**1,3-Butanediol**

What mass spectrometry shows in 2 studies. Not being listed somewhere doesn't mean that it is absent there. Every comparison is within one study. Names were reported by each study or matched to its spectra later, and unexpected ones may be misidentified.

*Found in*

- cultured cells (Beauveria bassiana)	1 study
- larva (Duponchelia fovealis)	1 study
- larva (Duponchelia fovealis with Beauveria bassiana)	1 study